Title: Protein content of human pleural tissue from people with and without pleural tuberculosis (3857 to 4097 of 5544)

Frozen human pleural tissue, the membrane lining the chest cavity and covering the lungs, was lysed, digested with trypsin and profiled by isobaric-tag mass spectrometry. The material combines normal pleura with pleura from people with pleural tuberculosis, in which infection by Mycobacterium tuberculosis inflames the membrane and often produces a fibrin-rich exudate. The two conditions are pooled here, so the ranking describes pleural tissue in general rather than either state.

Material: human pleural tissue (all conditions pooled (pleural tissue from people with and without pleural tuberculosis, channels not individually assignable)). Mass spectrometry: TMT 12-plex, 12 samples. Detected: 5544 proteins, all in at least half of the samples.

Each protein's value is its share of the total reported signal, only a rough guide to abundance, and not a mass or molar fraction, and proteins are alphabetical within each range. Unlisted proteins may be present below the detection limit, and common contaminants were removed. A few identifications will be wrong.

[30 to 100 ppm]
gene	protein
AASDHPPT	L-aminoadipate-semialdehyde dehydrogenase-phosphopantetheinyl transferase
ABI1	Abl interactor 1
ACADS	Short-chain specific acyl-CoA dehydrogenase, mitochondrial
AGA	N(4)-(beta-N-acetylglucosaminyl)-L-asparaginase
AGAP2	Arf-GAP with GTPase, ANK repeat and PH domain-containing protein 2
AHR	Aryl hydrocarbon receptor
AIDA	Axin interactor, dorsalization-associated protein
AKAP8L	A-kinase anchor protein 8-like
ALDH5A1	Succinate-semialdehyde dehydrogenase, mitochondrial
ALOX15	Polyunsaturated fatty acid lipoxygenase ALOX15
ANAPC2	Anaphase-promoting complex subunit 2
AOC3	Amine oxidase [copper-containing] 3
AP1G2	AP-1 complex subunit gamma-like 2
AP1S2	AP-1 complex subunit sigma-2
ARB2A	Cotranscriptional regulator ARB2A
ARHGAP12	Rho GTPase-activating protein 12
ARHGEF12	Rho guanine nucleotide exchange factor 12
ARL1	ADP-ribosylation factor-like protein 1
ARL6IP5	PRA1 family protein 3
ATP2B1	Plasma membrane calcium-transporting ATPase 1
BAG5	BAG family molecular chaperone regulator 5
BLTP2	Bridge-like lipid transfer protein family member 2
BOLA2	BolA-like protein 2
BRAP	BRCA1-associated protein
BST2	Bone marrow stromal antigen 2
BTBD1	BTB/POZ domain-containing protein 1
BUD31	Protein BUD31 homolog
CAMLG	Guided entry of tail-anchored proteins factor CAMLG
CANT1	Soluble calcium-activated nucleotidase 1
CBL	E3 ubiquitin-protein ligase CBL
CBX5	Chromobox protein homolog 5
CCDC43	Coiled-coil domain-containing protein 43
CCNDBP1	Cyclin-D1-binding protein 1
CDC16	Cell division cycle protein 16 homolog
CDIPT	CDP-diacylglycerol--inositol 3-phosphatidyltransferase
CDK12	Cyclin-dependent kinase 12
CETN2	Centrin-2
CFAP20	Cilia- and flagella-associated protein 20
CFDP1	Craniofacial development protein 1
CHD3	Chromodomain-helicase-DNA-binding protein 3
CHORDC1	Cysteine and histidine-rich domain-containing protein 1
CIC	Protein capicua homolog
CLNS1A	Methylosome subunit pICln
CLPP	ATP-dependent Clp protease proteolytic subunit, mitochondrial
CNPY2	Protein canopy homolog 2
COA6	Cytochrome c oxidase assembly factor 6 homolog
COMMD5	COMM domain-containing protein 5
CRYBB1	Beta-crystallin B1
CTHRC1	Collagen triple helix repeat-containing protein 1
CUL7	Cullin-7
CYLD	Ubiquitin carboxyl-terminal hydrolase CYLD
DAPP1	Dual adapter for phosphotyrosine and 3-phosphotyrosine and 3-phosphoinositide
DDRGK1	DDRGK domain-containing protein 1
DDX54	ATP-dependent RNA helicase DDX54
DGLUCY	D-glutamate cyclase, mitochondrial
DNAJA4	DnaJ homolog subfamily A member 4
DNAJC25	DnaJ homolog subfamily C member 25
EFHD1	EF-hand domain-containing protein D1
EIF2B2	Translation initiation factor eIF2B subunit beta
EIF2B4	Translation initiation factor eIF2B subunit delta
EIF3F	Eukaryotic translation initiation factor 3 subunit F
EIF4E	Eukaryotic translation initiation factor 4E
EMC2	ER membrane protein complex subunit 2
EMC3	ER membrane protein complex subunit 3
ENTPD1	Ectonucleoside triphosphate diphosphohydrolase 1
FABP4	Fatty acid-binding protein, adipocyte
FAM76B	Protein FAM76B
FBXO7	F-box only protein 7
FCHSD1	F-BAR and double SH3 domains protein 1
FHL3	Four and a half LIM domains protein 3
FIG4	Polyphosphoinositide phosphatase
FIS1	Mitochondrial fission 1 protein
FRAS1	Extracellular matrix organizing protein FRAS1
FYTTD1	UAP56-interacting factor
GATB	Glutamyl-tRNA(Gln) amidotransferase subunit B, mitochondrial
GCNT1	Beta-1,3-galactosyl-O-glycosyl-glycoprotein beta-1,6-N-acetylglucosaminyltransferase
GFM2	Ribosome-releasing factor 2, mitochondrial
GIMAP7	GTPase IMAP family member 7
GLE1	mRNA export factor GLE1
GLMP	Glycosylated lysosomal membrane protein
GLTP	Glycolipid transfer protein
GNB4	Guanine nucleotide-binding protein subunit beta-4
GNE	Bifunctional UDP-N-acetylglucosamine 2-epimerase/N-acetylmannosamine kinase
GOLT1B	Vesicle transport protein GOT1B
GRK6	G protein-coupled receptor kinase 6
GTF3C3	General transcription factor 3C polypeptide 3
H2AC21	Histone H2A type 2-B
HDHD2	Haloacid dehalogenase-like hydrolase domain-containing protein 2
HEATR5B	HEAT repeat-containing protein 5B
HLA-C	HLA class I histocompatibility antigen, C alpha chain
HTRA3	Serine protease HTRA3
IFIT5	Interferon-induced protein with tetratricopeptide repeats 5
IFT140	Intraflagellar transport protein 140 homolog
IGFBP2	Insulin-like growth factor-binding protein 2
IGHV6-1	Immunoglobulin heavy variable 6-1
IKBKE	Inhibitor of nuclear factor kappa-B kinase subunit epsilon
INTS9	Integrator complex subunit 9
IQGAP3	Ras GTPase-activating-like protein IQGAP3
IRAK3	Interleukin-1 receptor-associated kinase 3
ITGA9	Integrin alpha-9
ITIH5	Inter-alpha-trypsin inhibitor heavy chain H5
JTB	Protein JTB
KAT8	Histone acetyltransferase KAT8
KDM5C	Lysine-specific demethylase 5C
KDSR	3-ketodihydrosphingosine reductase
KIN	DNA/RNA-binding protein KIN17
KMT2A	Histone-lysine N-methyltransferase 2A
KPNA1	Importin subunit alpha-5
LAMTOR3	Ragulator complex protein LAMTOR3
LAMTOR4	Ragulator complex protein LAMTOR4
LARP7	La-related protein 7
LCMT1	Leucine carboxyl methyltransferase 1
LIMD2	LIM domain-containing protein 2
LONP2	Lon protease homolog 2, peroxisomal
LRCH3	DISP complex protein LRCH3
LRRFIP2	Leucine-rich repeat flightless-interacting protein 2
LZIC	Protein LZIC
MAGOHB	Protein mago nashi homolog 2
MBL2	Mannose-binding protein C
MED17	Mediator of RNA polymerase II transcription subunit 17
METAP2	Methionine aminopeptidase 2
MGAT2	Alpha-1,6-mannosyl-glycoprotein 2-beta-N-acetylglucosaminyltransferase
MIB1	E3 ubiquitin-protein ligase MIB1
MIPEP	Mitochondrial intermediate peptidase
MORC2	ATPase MORC2
MPHOSPH10	U3 small nucleolar ribonucleoprotein protein MPP10
MRPL24	Large ribosomal subunit protein uL24m
MRPL28	Large ribosomal subunit protein bL28m
MRPL39	Large ribosomal subunit protein mL39
MTCH2	Mitochondrial carrier homolog 2
MTHFD2	Bifunctional methylenetetrahydrofolate dehydrogenase/cyclohydrolase, mitochondrial
MTMR9	Myotubularin-related protein 9
MXRA7	Matrix-remodeling-associated protein 7
NAXD	ATP-dependent (S)-NAD(P)H-hydrate dehydratase
NBEAL1	Neurobeachin-like protein 1
NCK2	Cytoplasmic protein NCK2
NDUFA8	NADH dehydrogenase [ubiquinone] 1 alpha subcomplex subunit 8
NIPSNAP2	Protein NipSnap homolog 2
NKRF	NF-kappa-B-repressing factor
NMNAT1	Nicotinamide/nicotinic acid mononucleotide adenylyltransferase 1
NUMB	Protein numb homolog
OSGEP	tRNA N6-adenosine threonylcarbamoyltransferase
OTUD4	OTU domain-containing protein 4
OTULINL	Inactive ubiquitin thioesterase OTULINL
PAAF1	Proteasomal ATPase-associated factor 1
PANX1	Pannexin-1
PARL	Presenilin-associated rhomboid-like protein, mitochondrial
PCNP	PEST proteolytic signal-containing nuclear protein
PDCD5	Programmed cell death protein 5
PDE6D	Retinal rod rhodopsin-sensitive cGMP 3',5'-cyclic phosphodiesterase subunit delta
PDLIM4	PDZ and LIM domain protein 4
PDXP	Chronophin
PGP	Glycerol-3-phosphate phosphatase
PIN1	Peptidyl-prolyl cis-trans isomerase NIMA-interacting 1
POGZ	Pogo transposable element with ZNF domain
POLB	DNA polymerase beta
POLD3	DNA polymerase delta subunit 3
PPP2R5C	Serine/threonine-protein phosphatase 2A 56 kDa regulatory subunit gamma isoform
PPP4R3B	Serine/threonine-protein phosphatase 4 regulatory subunit 3B
PRKCH	Protein kinase C eta type
PRMT3	Protein arginine N-methyltransferase 3
PRNP	Major prion protein
PTPRA	Receptor-type tyrosine-protein phosphatase alpha
PUDP	Pseudouridine-5'-phosphatase
QPCT	Glutaminyl-peptide cyclotransferase
RAB20	Ras-related protein Rab-20
RAB3D	Ras-related protein Rab-3D
RAB4A	Ras-related protein Rab-4A
RASA2	Ras GTPase-activating protein 2
RASA3	Ras GTPase-activating protein 3
RASIP1	Ras-interacting protein 1
RASSF2	Ras association domain-containing protein 2
RBCK1	RanBP-type and C3HC4-type zinc finger-containing protein 1
RBM34	RNA-binding protein 34
REM1	GTP-binding protein REM 1
RETN	Resistin
RHOF	Rho-related GTP-binding protein RhoF
RNASE6	Ribonuclease K6
RPL29	Large ribosomal subunit protein eL29
RRP1B	Ribosomal RNA processing protein 1 homolog B
SBNO1	Protein strawberry notch homolog 1
SDCBP	Syntenin-1
SELENOK	Selenoprotein K
SGPP1	Sphingosine-1-phosphate phosphatase 1
SGSH	N-sulphoglucosamine sulphohydrolase
SLC15A3	Solute carrier family 15 member 3
SLC35F6	Solute carrier family 35 member F6
SLC43A2	Large neutral amino acids transporter small subunit 4
SLC4A7	Sodium bicarbonate cotransporter 3
SLC9A9	Sodium/hydrogen exchanger 9
SMARCB1	SWI/SNF-related matrix-associated actin-dependent regulator of chromatin subfamily B member 1
SMC6	Structural maintenance of chromosomes protein 6
SNAPIN	SNARE-associated protein Snapin
SNCA	Alpha-synuclein
SNRNP40	U5 small nuclear ribonucleoprotein 40 kDa protein
SNUPN	Snurportin-1
SNX30	Sorting nexin-30
SPP1	Osteopontin
SPR	Sepiapterin reductase
SRA1	Steroid receptor RNA activator 1
SRP19	Signal recognition particle 19 kDa protein
SRSF9	Serine/arginine-rich splicing factor 9
STK38	Serine/threonine-protein kinase 38
SUGP2	SURP and G-patch domain-containing protein 2
TBC1D1	TBC1 domain family member 1
TBC1D22A	TBC1 domain family member 22A
TCEAL5	Transcription elongation factor A protein-like 5
TECPR2	Tectonin beta-propeller repeat-containing protein 2
THBS4	Thrombospondin-4
THOC6	THO complex subunit 6
TIMM8A	Mitochondrial import inner membrane translocase subunit Tim8 A
TLL2	Tolloid-like protein 2
TMA7	Translation machinery-associated protein 7
TMEM104	Transmembrane protein 104
TMEM165	Putative divalent cation/proton antiporter TMEM165
TPST2	Protein-tyrosine sulfotransferase 2
TRAF1	TNF receptor-associated factor 1
TRBC1	T cell receptor beta constant 1
TRIM3	Tripartite motif-containing protein 3
TRPM4	Transient receptor potential cation channel subfamily M member 4
TSHZ3	Teashirt homolog 3
TSPAN4	Tetraspanin-4
TTC39C	Tetratricopeptide repeat protein 39C
UBAC2	Ubiquitin-associated domain-containing protein 2
UBE2Q1	Ubiquitin-conjugating enzyme E2 Q1
UBE3B	Ubiquitin-protein ligase E3B
UMPS	Uridine 5'-monophosphate synthase
USP19	Ubiquitin carboxyl-terminal hydrolase 19
VAMP7	Vesicle-associated membrane protein 7
VAMP8	Vesicle-associated membrane protein 8
VKORC1	Vitamin K epoxide reductase complex subunit 1
VPS13D	Intermembrane lipid transfer protein VPS13D
WDFY2	WD repeat and FYVE domain-containing protein 2
WDR46	WD repeat-containing protein 46
YAP1	Transcriptional coactivator YAP1
YTHDC1	YTH domain-containing protein 1
ZC3H7B	Zinc finger CCCH domain-containing protein 7B
ZEB2	Zinc finger E-box-binding homeobox 2
ZGPAT	Zinc finger CCCH-type with G patch domain-containing protein
ZHX2	Zinc fingers and homeoboxes protein 2
ZMAT2	Zinc finger matrin-type protein 2